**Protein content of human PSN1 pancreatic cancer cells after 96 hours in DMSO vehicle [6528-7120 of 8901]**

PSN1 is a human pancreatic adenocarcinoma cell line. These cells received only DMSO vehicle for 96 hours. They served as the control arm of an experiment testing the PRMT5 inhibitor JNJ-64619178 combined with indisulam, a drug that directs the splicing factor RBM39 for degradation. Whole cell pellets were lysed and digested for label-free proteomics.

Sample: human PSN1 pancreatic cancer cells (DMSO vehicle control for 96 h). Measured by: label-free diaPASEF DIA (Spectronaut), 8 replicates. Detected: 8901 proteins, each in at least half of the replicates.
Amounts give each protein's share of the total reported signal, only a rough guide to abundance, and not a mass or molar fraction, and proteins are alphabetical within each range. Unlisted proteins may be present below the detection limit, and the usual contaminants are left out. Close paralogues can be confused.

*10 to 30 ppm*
gene	description
ABCB8	Mitochondrial potassium channel ATP-binding subunit
ABL1	Tyrosine-protein kinase ABL1
ACTN2	Alpha-actinin-2
ADAM15	Disintegrin and metalloproteinase domain-containing protein 15
ADAP1	Arf-GAP with dual PH domain-containing protein 1
AMOTL1	Angiomotin-like protein 1
AMZ2	Archaemetzincin-2
ANKRD27	Ankyrin repeat domain-containing protein 27
AP1AR	AP-1 complex-associated regulatory protein
APOBEC3B	DNA dC->dU-editing enzyme APOBEC-3B
ARL15	ADP-ribosylation factor-like protein 15
ARL4C	ADP-ribosylation factor-like protein 4C
ARNT	Aryl hydrocarbon receptor nuclear translocator
ASF1B	Histone chaperone ASF1B
ATP11A	Phospholipid-transporting ATPase IH
ATP8B1	Phospholipid-transporting ATPase IC
ATRN	Attractin
B9D1	B9 domain-containing protein 1
BAD	Bcl2-associated agonist of cell death
BCL2L12	Bcl-2-like protein 12
BHLHE40	Class E basic helix-loop-helix protein 40
BLOC1S2	Biogenesis of lysosome-related organelles complex 1 subunit 2
BLTP2	Bridge-like lipid transfer protein family member 2
BRSK2	Serine/threonine-protein kinase BRSK2
CABLES1	CDK5 and ABL1 enzyme substrate 1
CBLB	E3 ubiquitin-protein ligase CBL-B
CCNDBP1	Cyclin-D1-binding protein 1
CD276	CD276 antigen
CDR2L	Cerebellar degeneration-related protein 2-like
CLCN2	Chloride channel protein 2
CLK1	Dual specificity protein kinase CLK1
CNN1	Calponin-1
CNNM2	Metal transporter CNNM2
CNNM4	Metal transporter CNNM4
CNPY3	Protein canopy homolog 3
COP1	E3 ubiquitin-protein ligase COP1
CPNE2	Copine-2
CWF19L2	CWF19-like protein 2
CYB5R2	NADH-cytochrome b5 reductase 2
DCAF16	DDB1- and CUL4-associated factor 16
DDIT4	DNA damage-inducible transcript 4 protein
DEGS1	Sphingolipid delta(4)-desaturase DES1
DESI2	Deubiquitinase DESI2
DLGAP5	Disks large-associated protein 5
DNAJB14	DnaJ homolog subfamily B member 14
DOK1	Docking protein 1
DTNB	Dystrobrevin beta
DVL3	Segment polarity protein dishevelled homolog DVL-3
DYNC2I2	Cytoplasmic dynein 2 intermediate chain 2
DYNC2LI1	Cytoplasmic dynein 2 light intermediate chain 1
EHHADH	Peroxisomal bifunctional enzyme
EIF1B	Eukaryotic translation initiation factor 1b
EPHB6	Ephrin type-B receptor 6
EVI5L	EVI5-like protein
FAM83F	Protein FAM83F
FAM98C	Protein FAM98C
FBXL4	F-box/LRR-repeat protein 4
FHIT	Bis(5'-adenosyl)-triphosphatase
FKRP	Ribitol 5-phosphate transferase FKRP
FTL	Ferritin light chain
FZD7	Frizzled-7
GBP4	Guanylate-binding protein 4
GCC1	GRIP and coiled-coil domain-containing protein 1
GCHFR	GTP cyclohydrolase 1 feedback regulatory protein
GGA3	ADP-ribosylation factor-binding protein GGA3
GINS3	DNA replication complex GINS protein PSF3
GMEB2	Glucocorticoid modulatory element-binding protein 2
GOLGA1	Golgin subfamily A member 1
GPRC5B	G-protein coupled receptor family C group 5 member B
GUSB	Beta-glucuronidase
HAUS7	HAUS augmin-like complex subunit 7
HCFC2	Host cell factor 2
HEXIM2	Protein HEXIM2
HINT3	Adenosine 5'-monophosphoramidase HINT3
HPS5	BLOC-2 complex member HPS5
HSPG2	Basement membrane-specific heparan sulfate proteoglycan core protein
HUS1	Checkpoint protein HUS1
IFT81	Intraflagellar transport protein 81 homolog
INIP	SOSS complex subunit C
INVS	Inversin
IP6K1	Inositol hexakisphosphate kinase 1
IRAK4	Interleukin-1 receptor-associated kinase 4
IREB2	Iron-responsive element-binding protein 2
IRS2	Insulin receptor substrate 2
JADE2	E3 ubiquitin-protein ligase Jade-2
KANK1	KN motif and ankyrin repeat domain-containing protein 1
KCNAB2	Voltage-gated potassium channel subunit beta-2
KDM4C	Lysine-specific demethylase 4C
KLHL4	Kelch-like protein 4
L3MBTL2	Lethal(3)malignant brain tumor-like protein 2
LAMB3	Laminin subunit beta-3
LMTK2	Serine/threonine-protein kinase LMTK2
LRRC14	Leucine-rich repeat-containing protein 14
MAPT	Microtubule-associated protein tau
MED8	Mediator of RNA polymerase II transcription subunit 8
MLXIPL	Carbohydrate-responsive element-binding protein
MON1A	Vacuolar fusion protein MON1 homolog A
MPV17L	Mpv17-like protein
MTIF3	Translation initiation factor IF-3, mitochondrial
MYBPC3	Myosin-binding protein C, cardiac-type
NAGLU	Alpha-N-acetylglucosaminidase
NAGS	N-acetylglutamate synthase, mitochondrial
NOTCH1	Neurogenic locus notch homolog protein 1
NUDT12	NAD-capped RNA hydrolase NUDT12
ODF2	Outer dense fiber of sperm tails 2
OSCP1	Protein OSCP1
P3H3	Prolyl 3-hydroxylase 3
PANK1	Pantothenate kinase 1
PATJ	InaD-like protein
PCBP4	Poly(rC)-binding protein 4
PET117	Protein PET117 homolog, mitochondrial
PHF19	PHD finger protein 19
PHLDB2	Pleckstrin homology-like domain family B member 2
PIGH	Phosphatidylinositol N-acetylglucosaminyltransferase subunit H
PIGX	GPI alpha-1,4-mannosyltransferase I, stabilizing subunit
PIP4P2	Type 2 phosphatidylinositol 4,5-bisphosphate 4-phosphatase
PLCXD1	Phosphatidylinositol specific phospholipase C X domain containing 1
PLGRKT	Plasminogen receptor (KT)
PMS2	Mismatch repair endonuclease PMS2
POLR2D	DNA-directed RNA polymerase II subunit RPB4
POMGNT2	Protein O-linked-mannose beta-1,4-N-acetylglucosaminyltransferase 2
PPFIBP2	PPFIA binding protein 2
PPP1R37	Protein phosphatase 1 regulatory subunit 37
PPP2R3A	Serine/threonine-protein phosphatase 2A regulatory subunit B'' subunit alpha
PRELID3B	PRELI domain containing protein 3B
PRPF18	Pre-mRNA-splicing factor 18
PRPF40B	Pre-mRNA-processing factor 40 homolog B
PRR11	Proline-rich protein 11
PTGS2	Prostaglandin G/H synthase 2
PTX3	Pentraxin-related protein PTX3
RABGAP1L	RAB GTPase activating protein 1 like
RAD17	Cell cycle checkpoint protein RAD17
RANGRF	Ran guanine nucleotide release factor
RBL2	Retinoblastoma-like protein 2
RCAN1	Calcipressin-1
RGS14	Regulator of G-protein signaling 14
RNASEL	2-5A-dependent ribonuclease
RNF169	E3 ubiquitin-protein ligase RNF169
RPS6KA6	Ribosomal protein S6 kinase alpha-6
RTL8A	Retrotransposon Gag-like protein 8A
SAPCD2	Suppressor APC domain-containing protein 2
SARAF	Store-operated calcium entry-associated regulatory factor
SAV1	Protein salvador homolog 1
SFT2D1	Vesicle transport protein SFT2A
SIK3	non-specific serine/threonine protein kinase
SLC12A4	Solute carrier family 12 member 4
SLC25A26	Mitochondrial S-adenosylmethionine carrier protein
SLC35D1	Nucleotide sugar transporter SLC35D1
SLC7A6OS	Probable RNA polymerase II nuclear localization protein SLC7A6OS
SLFN5	Schlafen family member 5
SNRPN	Small nuclear ribonucleoprotein-associated protein N
SPRED1	Sprouty-related, EVH1 domain-containing protein 1
SREBF1	Sterol regulatory element-binding protein 1
ST3GAL2	CMP-N-acetylneuraminate-beta-galactosamide-alpha-2,3-sialyltransferase 2
ST3GAL5	Lactosylceramide alpha-2,3-sialyltransferase
STBD1	Starch-binding domain-containing protein 1
STK35	Serine/threonine-protein kinase 35
STN1	CST complex subunit STN1
SUCO	SUN domain-containing ossification factor
TBC1D20	TBC1 domain family member 20
TBC1D25	TBC1 domain family member 25
TCEAL8	Transcription elongation factor A protein-like 8
TGFBR1	TGF-beta receptor type-1
TIAM1	Rho guanine nucleotide exchange factor TIAM1
TMEM101	Transmembrane protein 101
TMEM219	Insulin-like growth factor-binding protein 3 receptor
TNK2	non-specific protein-tyrosine kinase
TPD52L1	Tumor protein D53
TRPT1	tRNA 2'-phosphotransferase 1
TRPV4	Transient receptor potential cation channel subfamily V member 4
TSNARE1	t-SNARE domain-containing protein 1
TTC33	Tetratricopeptide repeat protein 33
TTF1	Transcription termination factor 1
TUBGCP5	Gamma-tubulin complex component 5
UGGT2	UDP-glucose:glycoprotein glucosyltransferase 2
USP22	Ubiquitin carboxyl-terminal hydrolase 22
USP46	Ubiquitin carboxyl-terminal hydrolase 46
VLDLR	Very low-density lipoprotein receptor
WDSUB1	WD repeat, SAM and U-box domain-containing protein 1
WNK2	Serine/threonine-protein kinase WNK2
WRN	Bifunctional 3'-5' exonuclease/ATP-dependent helicase WRN
XXYLT1	Xyloside xylosyltransferase 1
XYLT2	Xylosyltransferase 2
YY1AP1	YY1-associated protein 1
ZBTB17	Zinc finger and BTB domain-containing protein 17
ZBTB40	Zinc finger and BTB domain-containing protein 40
ZC2HC1A	Zinc finger C2HC domain-containing protein 1A
ZDHHC18	Palmitoyltransferase ZDHHC18
ZFP64	Zinc finger protein 64
ZHX1-C8orf76/C8orf76	Zinc fingers and homeoboxes protein 1, isoform 2
ZNF143	Zinc finger protein 143
ZNF277	Zinc finger protein 277
ZNF324	Zinc finger protein 324A
ZNF331	Zinc finger protein 331
ZNF451	E3 SUMO-protein ligase ZNF451
ZNF740	Zinc finger protein 740

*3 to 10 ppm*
gene	description
ABCA1	Phospholipid-transporting ATPase ABCA1
ACBD7	Acyl-CoA-binding domain-containing protein 7
ADAT3	Probable inactive tRNA-specific adenosine deaminase-like protein 3
AFMID	Kynurenine formamidase
AGRN	Agrin
ALKBH3	Alpha-ketoglutarate-dependent dioxygenase alkB homolog 3
AMIGO2	Amphoterin-induced protein 2
ANO8	Anoctamin-8
ANTXR1	Anthrax toxin receptor 1
ANXA8L1	Annexin A8-like protein 1
AP4B1	AP-4 complex subunit beta-1
AP4M1	AP-4 complex subunit mu-1
AP5S1	AP-5 complex subunit sigma-1
APC	Adenomatous polyposis coli protein
AREL1	Apoptosis-resistant E3 ubiquitin protein ligase 1
ARHGEF16	Rho guanine nucleotide exchange factor 16
ARL13B	ADP-ribosylation factor-like protein 13B
ARL14EP	ARL14 effector protein
ARV1	Protein ARV1
ASB6	Ankyrin repeat and SOCS box protein 6
ATF7	Cyclic AMP-dependent transcription factor ATF-7
ATG12	Ubiquitin-like protein ATG12
ATG4A	Cysteine protease ATG4A
ATP13A2	Polyamine-transporting ATPase 13A2
ATP6V1F	V-type proton ATPase subunit F
ATP7A	Copper-transporting ATPase 1
B3GNT7	UDP-GlcNAc:betaGal beta-1,3-N-acetylglucosaminyltransferase 7
B3GNTL1	Queuosine-tRNA galactosyltransferase
B4GALNT3	Beta-1,4-N-acetylgalactosaminyltransferase 3
BAG4	BAG family molecular chaperone regulator 4
BAP1	Ubiquitin carboxyl-terminal hydrolase BAP1
BCLAF3	BCLAF1 and THRAP3 family member 3
BCOR	BCL-6 corepressor
BLTP3B	Bridge-like lipid transfer protein family member 3B
BORCS6	BLOC-1-related complex subunit 6
BRCA1	Breast cancer type 1 susceptibility protein
BRD9	Bromodomain-containing protein 9
BRF1	Transcription factor IIIB 90 kDa subunit
BTBD10	BTB/POZ domain-containing protein 10
BTBD9	BTB/POZ domain-containing protein 9
C15orf40	UPF0235 protein C15orf40
C15orf61	Uncharacterized protein C15orf61
C19orf53	Leydig cell tumor 10 kDa protein homolog
CASP10	Caspase-10
CASP9	Caspase-9
CCDC106	Coiled-coil domain-containing protein 106
CCDC174	Coiled-coil domain-containing protein 174
CCPG1	Cell cycle progression protein 1
CD274	Programmed cell death 1 ligand 1
CDAN1	Codanin-1
CDC26	Anaphase-promoting complex subunit CDC26
CDC42EP1	Cdc42 effector protein 1
CDH6	Cadherin-6
CDK8	Cyclin-dependent kinase 8
CENPK	Centromere protein K
CENPU	Centromere protein U
CEP192	Centrosomal protein of 192 kDa
CEP290	Centrosomal protein of 290 kDa
CEP85	Centrosomal protein of 85 kDa
CHAC1	Glutathione-specific gamma-glutamylcyclotransferase 1
CHAF1A	Chromatin assembly factor 1 subunit A
CHD6	Chromodomain-helicase-DNA-binding protein 6
CHML	Rab proteins geranylgeranyltransferase component A 2
CLCN5	Chloride channel protein
CLCN6	H(+)/Cl(-) exchange transporter 6
CLN8	Protein CLN8
CLYBL	Citramalyl-CoA lyase, mitochondrial
COL13A1	Collagen alpha-1(XIII) chain
COL6A3	Collagen alpha-3(VI) chain
COLGALT2	Procollagen galactosyltransferase 2
COQ10B	Coenzyme Q-binding protein COQ10 homolog B, mitochondrial
CORO1A	Coronin-1A
CORO2A	Coronin-2A
CPE	Carboxypeptidase E
CREG1	Protein CREG1
CRELD2	Protein disulfide isomerase CRELD2
CRY1	Cryptochrome-1
CTBS	Di-N-acetylchitobiase
CYLD	Ubiquitin carboxyl-terminal hydrolase CYLD
CYP2U1	Cytochrome P450 2U1
CYP4V2	Cytochrome P450 4V2
DAB2	Disabled homolog 2
DAB2IP	Disabled homolog 2-interacting protein
DCP2	m7GpppN-mRNA hydrolase
DCUN1D3	DCN1-like protein 3
DENND11	DENN domain-containing protein 11
DENND4B	DENN domain-containing protein 4B
DMXL1	DmX-like protein 1
DOCK11	Dedicator of cytokinesis protein 11
DOCK4	Dedicator of cytokinesis protein 4
DOHH	Deoxyhypusine hydroxylase
DPH7	Diphthine methyltransferase
DROSHA	Ribonuclease 3
DSN1	Kinetochore-associated protein DSN1 homolog
DUSP5	Dual specificity protein phosphatase 5
DXO	Decapping and exoribonuclease protein
DYSF	Dysferlin
DZIP3	E3 ubiquitin-protein ligase DZIP3
EEF1AKMT4	EEF1A lysine methyltransferase 4
EFNB2	Ephrin-B2
EGR3	Early growth response protein 3
ELK1	ETS domain-containing protein Elk-1
EME1	Structure-specific endonuclease subunit EME1
EPB41L5	Band 4.1-like protein 5
EPHA7	Ephrin type-A receptor 7
ERICH1	Glutamate-rich protein 1
FABP3	Fatty acid-binding protein, heart
FADS3	Fatty acid desaturase 3
FAM111A	Serine protease FAM111A
FAM117B	Protein FAM117B
FAM133B	Protein FAM133B
FAM3A	Protein FAM3A
FAM89B	Leucine repeat adapter protein 25
FANCL	FA complementation group L
FAT1	Protocadherin Fat 1
FBLIM1	Filamin-binding LIM protein 1
FBXL6	F-box/LRR-repeat protein 6
FBXO21	F-box only protein 21
FBXO3	F-box only protein 3
FCHO1	F-BAR domain only protein 1
FERRY3	Ferry endosomal RAB5 effector complex subunit 3
FGFR1OP2	FGFR1 oncogene partner 2
FOXC1	Forkhead box protein C1
FUT11	GDP-fucose protein O-fucosyltransferase 4
FUT4	Alpha-(1,3)-fucosyltransferase 4
GALNS	N-acetylgalactosamine-6-sulfatase
GALNT6	Polypeptide N-acetylgalactosaminyltransferase 6
GATA6	Transcription factor GATA-6
GMEB1	Glucocorticoid modulatory element-binding protein 1
GMNN	Geminin
GPATCH2	G patch domain-containing protein 2
GPBP1L1	Vasculin-like protein 1
GPC1	Glypican-1
GPN3	GPN-loop GTPase 3
GRK6	G protein-coupled receptor kinase 6
GXYLT1	Glucoside xylosyltransferase 1
GZF1	GDNF-inducible zinc finger protein 1
HAUS3	HAUS augmin-like complex subunit 3
HAUS4	HAUS augmin-like complex subunit 4
HAUS6	HAUS augmin-like complex subunit 6
HENMT1	Small RNA 2'-O-methyltransferase
HILPDA	Hypoxia-inducible lipid droplet-associated protein
HOMER2	Homer protein homolog 2
HOXB7	Homeobox protein Hox-B7
HSPBAP1	HSPB1-associated protein 1
HYCC1	Hyccin
ICAM2	Intercellular adhesion molecule 2
IFT172	Intraflagellar transport protein 172 homolog
IGSF8	Immunoglobulin superfamily member 8
ING3	Inhibitor of growth protein 3
INPP5A	Inositol polyphosphate-5-phosphatase A
INTS2	Integrator complex subunit 2
ITGB2	Integrin beta
ITM2C	Integral membrane protein 2C
ITPKB	Inositol-trisphosphate 3-kinase B
ITPKC	Inositol-trisphosphate 3-kinase C
JADE3	Protein Jade-3
JMJD1C	Probable JmjC domain-containing histone demethylation protein 2C
KAT6A	Histone acetyltransferase KAT6A
KBTBD2	Kelch repeat and BTB domain-containing protein 2
KBTBD6	Kelch repeat and BTB domain-containing protein 6
KCNMA1	Calcium-activated potassium channel subunit alpha-1
KCTD10	BTB/POZ domain-containing adapter for CUL3-mediated RhoA degradation protein 3
KDM1B	Lysine-specific histone demethylase 2
KDM8	Bifunctional peptidase and arginyl-hydroxylase JMJD5
KHK	Ketohexokinase
KIF1C	Kinesin-like protein KIF1C
KIF20B	Kinesin-like protein KIF20B
KIF21A	Kinesin-like protein KIF21A
KIF7	Kinesin-like protein KIF7
KLF16	Krueppel-like factor 16
KLHL11	Kelch-like protein 11
LARP1B	La ribonucleoprotein 1B
LATS1	Serine/threonine-protein kinase LATS1
LBH	Protein LBH
LCK	Tyrosine-protein kinase Lck
LCOR	Ligand-dependent corepressor
LDAF1	Lipid droplet assembly factor 1
LHPP	Phospholysine phosphohistidine inorganic pyrophosphate phosphatase
LHX1/LHX5	LIM/homeobox protein Lhx1
LMBRD2	G-protein coupled receptor-associated protein LMBRD2
LMF1	Lipase maturation factor 1
LPIN3	Phosphatidate phosphatase LPIN3
LRFN1	Leucine-rich repeat and fibronectin type III domain-containing protein 1
LRFN4	Leucine-rich repeat and fibronectin type-III domain-containing protein 4
LYRM2	LYR motif-containing protein 2
MAN2B2	Epididymis-specific alpha-mannosidase
MANEA	Glycoprotein endo-alpha-1,2-mannosidase
MAP2K6	Dual specificity mitogen-activated protein kinase kinase 6
MAP3K11	Mitogen-activated protein kinase kinase kinase 11
MAP3K2	Mitogen-activated protein kinase kinase kinase 2
MAP7D3	MAP7 domain-containing protein 3
MCEE	Methylmalonyl-CoA epimerase, mitochondrial
MED10	Mediator of RNA polymerase II transcription subunit 10
MED13L	Mediator of RNA polymerase II transcription subunit 13-like
MED28	Mediator of RNA polymerase II transcription subunit 28
MED29	Mediator of RNA polymerase II transcription subunit 29
MEX3A	RNA-binding protein MEX3A
MID1	E3 ubiquitin-protein ligase Midline-1
MIEF1	Mitochondrial dynamics protein MIEF1
MIER3	Mesoderm induction early response protein 3
MIGA2	Mitoguardin 2
MITD1	MIT domain-containing protein 1
MOSPD1	Motile sperm domain-containing protein 1
MPV17L2	Mpv17-like protein 2
MRFAP1	MORF4 family-associated protein 1
MRNIP	MRN complex-interacting protein
MSRB2	Methionine-R-sulfoxide reductase B2, mitochondrial
MTFR1L	Mitochondrial fission regulator 1-like
MTRF1L	Peptide chain release factor 1-like, mitochondrial
MUL1	Mitochondrial ubiquitin ligase activator of NFKB 1
MUS81	Structure-specific endonuclease subunit MUS81
MXRA7	Matrix-remodeling-associated protein 7
N4BP2	NEDD4-binding protein 2
NADK	NAD kinase
NAV1	Neuron navigator 1
NCK2	Cytoplasmic protein NCK2
NDOR1	NADPH-dependent diflavin oxidoreductase 1
NDRG4	Protein NDRG4
NEK4	Serine/threonine-protein kinase Nek4
NFATC1	Nuclear factor of activated T-cells, cytoplasmic 1
NFATC2	Nuclear factor of activated T-cells, cytoplasmic 2
NFKBIE	NF-kappa-B inhibitor epsilon
NIBAN1	Protein Niban 1
NMNAT1	Nicotinamide/nicotinic acid mononucleotide adenylyltransferase 1
NMT2	Glycylpeptide N-tetradecanoyltransferase 2
NOL4L	Nucleolar protein 4 like
NPRL3	GATOR1 complex protein NPRL3
NRP2	Neuropilin-2
NUDT18	8-oxo-dGDP phosphatase NUDT18
OCLN	Occludin
OFD1	Centriole and centriolar satellite protein OFD1
OGFOD3	2-oxoglutarate and iron-dependent oxygenase domain-containing protein 3
OSBPL10	Oxysterol-binding protein-related protein 10
OTUD5	OTU domain-containing protein 5
PARP16	Protein mono-ADP-ribosyltransferase PARP16
PARVB	Beta-parvin
PBX2	Pre-B-cell leukemia transcription factor 2
PCGF5	Polycomb group RING finger protein 5
PCGF6	Polycomb group RING finger protein 6
PDK2	[Pyruvate dehydrogenase (acetyl-transferring)] kinase isozyme 2, mitochondrial
PDP2	[Pyruvate dehydrogenase [acetyl-transferring]]-phosphatase 2, mitochondrial
PEX1	Peroxisomal ATPase PEX1
PGAP4	GPI-N-acetylgalactosamine transferase PGAP4
PHAF1	Phagosome assembly factor 1
PHETA1	Sesquipedalian-1
PHF20L1	PHD finger protein 20-like protein 1
PHLDA3	Pleckstrin homology-like domain family A member 3
PICK1	PRKCA-binding protein
PIGW	Glucosaminyl-phosphatidylinositol-acyltransferase PIGW
PIK3C2B	Phosphatidylinositol 4-phosphate 3-kinase C2 domain-containing subunit beta
PLAT	Tissue-type plasminogen activator
PLCE1	1-phosphatidylinositol 4,5-bisphosphate phosphodiesterase epsilon-1
PLD2	Phospholipase D2
PLEKHA3	Pleckstrin homology domain-containing family A member 3
PLEKHA4	Pleckstrin homology domain-containing family A member 4
PLEKHA6	Pleckstrin homology domain containing A6
PNKD	Probable thioesterase PNKD
POGLUT3	Protein O-glucosyltransferase 3
POLR2F	DNA-directed RNA polymerases I, II, and III subunit RPABC2
PPM1D	Protein phosphatase 1D
PRKD1	Serine/threonine-protein kinase D1
PRMT9	Protein arginine N-methyltransferase 9
PSAP	Prosaposin
PSEN2	Presenilin-2
PTP4A1	Protein tyrosine phosphatase type IVA 1
PTPN13	Tyrosine-protein phosphatase non-receptor type 13
PXMP2	Peroxisomal membrane protein 2
RAB11FIP2	Rab11 family-interacting protein 2
RAD54L2	Helicase ARIP4
RARG	Retinoic acid receptor gamma
RBM18	Probable RNA-binding protein 18
RBM23	Probable RNA-binding protein 23
RCBTB1	RCC1 and BTB domain-containing protein 1
RCCD1	RCC1 domain-containing protein 1
RCN2	Reticulocalbin-2
RFX5	DNA-binding protein RFX5
RGL2	Ral guanine nucleotide dissociation stimulator-like 2
RGP1	RAB6A-GEF complex partner protein 2
RHOD	Rho-related GTP-binding protein RhoD
RLF	Zinc finger protein Rlf
RNF13	E3 ubiquitin-protein ligase RNF13
RNF149	E3 ubiquitin-protein ligase RNF149
RNF34	E3 ubiquitin-protein ligase RNF34
RP9	Retinitis pigmentosa 9 protein
RPAIN	RPA-interacting protein
RPAP2	Putative RNA polymerase II subunit B1 CTD phosphatase RPAP2
RPL22L1	Ribosomal protein eL22-like
RTEL1	Regulator of telomere elongation helicase 1
RUSC1	AP-4 complex accessory subunit RUSC1
RYBP	RING1 and YY1-binding protein
S100A3	Protein S100-A3
S100A9	Protein S100-A9
S100PBP	S100P-binding protein
SAC3D1	SAC3 domain-containing protein 1
SCLT1	Sodium channel and clathrin linker 1
SEMA3A	Semaphorin-3A
SENP2	Sentrin-specific protease 2
SETD1B	Histone-lysine N-methyltransferase SETD1B
SETMAR	Histone-lysine N-methyltransferase SETMAR
SGSH	N-sulphoglucosamine sulphohydrolase
SH3RF1	E3 ubiquitin-protein ligase SH3RF1
SHCBP1	SHC SH2 domain-binding protein 1
SHROOM3	Protein Shroom3
SIX3	Homeobox protein SIX3
SKIL	Ski-like protein
SLC16A5	Monocarboxylate transporter 6
SLC16A6	Monocarboxylate transporter 7
SLC17A5	Sialin
SLC20A2	Sodium-dependent phosphate transporter 2
SLC25A14	Brain mitochondrial carrier protein 1
SLC25A29	Mitochondrial basic amino acids transporter
SLC38A10	Solute carrier family 38 member 10
SLC39A10	Zinc transporter ZIP10
SLC9A1	Sodium/hydrogen exchanger 1
SMPDL3A	Cyclic GMP-AMP phosphodiesterase SMPDL3A
SMYD2	N-lysine methyltransferase SMYD2
SNRNP48	U11/U12 small nuclear ribonucleoprotein 48 kDa protein
SNX33	Sorting nexin-33
SORT1	Sortilin
SPIRE2	Protein spire homolog 2
SPRYD3	SPRY domain-containing protein 3
SRSF8	Serine/arginine-rich splicing factor 8
STARD3	StAR-related lipid transfer protein 3
STAT5A	Signal transducer and activator of transcription 5A
STIM2	Stromal interaction molecule 2
SUFU	Suppressor of fused homolog
SUV39H2	Histone-lysine N-methyltransferase SUV39H2
SYNPO	Synaptopodin
TACC3	Transforming acidic coiled-coil-containing protein 3
TAGLN3	Transgelin-3
TANK	TRAF family member-associated NF-kappa-B activator
TATDN3	Deoxyribonuclease TATDN3
TBC1D7	TBC1 domain family member 7
TBCK	TBC domain-containing protein kinase-like protein
TDG	G/T mismatch-specific thymine DNA glycosylase
TDRD3	Tudor domain-containing protein 3
TGFB3	Transforming growth factor beta-3 proprotein
THBD	Thrombomodulin
TIFA	TRAF-interacting protein with FHA domain-containing protein A
TIMM10B	Mitochondrial import inner membrane translocase subunit Tim10 B
TJP3	Tight junction protein ZO-3
TLCD3A	TLC domain-containing protein 3A
TLK1	Serine/threonine-protein kinase tousled-like 1
TMC3	Transmembrane channel-like protein 3
TMCO6	Transmembrane and coiled-coil domain-containing protein 6
TMEM19	Transmembrane protein 19
TMEM200A	Transmembrane protein 200A
TMEM39A	Transmembrane protein 39A
TNFRSF18	Tumor necrosis factor receptor superfamily member 18
TNRC18	Trinucleotide repeat-containing gene 18 protein
TOPORS	E3 ubiquitin-protein ligase Topors
TOR2A	Torsin-2A
TPK1	Thiamine pyrophosphokinase 1
TRAF7	E3 ubiquitin-protein ligase TRAF7
TRANK1	Tetratricopeptide repeat and ankyrin repeat containing 1
TRHDE	Thyrotropin-releasing hormone-degrading ectoenzyme
TRIB3	Tribbles homolog 3
TRIM2	Tripartite motif-containing protein 2
TRIM38	E3 ubiquitin-protein ligase TRIM38
TRIM44	Tripartite motif-containing protein 44
TRIM5	Tripartite motif-containing protein 5
TSC22D3	TSC22 domain family protein 3
TTC7B	Tetratricopeptide repeat protein 7B
TXNDC11	Thioredoxin domain-containing protein 11
TYK2	Non-receptor tyrosine-protein kinase TYK2
TYW3	tRNA wybutosine-synthesizing protein 3 homolog
UBAC2	Ubiquitin-associated domain-containing protein 2
UBL7	Ubiquitin-like protein 7
URGCP	Up-regulator of cell proliferation
USP33	Ubiquitin carboxyl-terminal hydrolase 33
USP43	Ubiquitin carboxyl-terminal hydrolase 43
USP54	Ubiquitin carboxyl-terminal hydrolase 54
VMA12	Vacuolar ATPase assembly protein VMA12
WAC	WW domain-containing adapter protein with coiled-coil
WDR37	WD repeat-containing protein 37
WDR73	Integrator complex assembly factor WDR73
WDR76	WD repeat-containing protein 76
WDTC1	WD and tetratricopeptide repeats protein 1
ZBTB33	Transcriptional regulator Kaiso
ZCCHC17	Zinc finger CCHC domain-containing protein 17
ZDHHC17	Palmitoyltransferase ZDHHC17
ZFAND3	AN1-type zinc finger protein 3
ZFYVE1	Zinc finger FYVE domain-containing protein 1
ZHX2	Zinc fingers and homeoboxes protein 2
ZKSCAN8	Zinc finger protein with KRAB and SCAN domains 8
ZNF14	Zinc finger protein 14
ZNF189	Zinc finger protein 189
ZNF414	Zinc finger protein 414
ZNF551	Zinc finger protein 551
ZNF646	Zinc finger protein 646
ZNF668	Zinc finger protein 668
ZNF689	Zinc finger protein 689
ZNF771	Zinc finger protein 771
ZNF98	Zinc finger protein 98
ZRSR2P1/ZRSR2	U2 small nuclear ribonucleoprotein auxiliary factor 35 kDa subunit-related protein 1
ZSCAN12	Zinc finger and SCAN domain-containing protein 12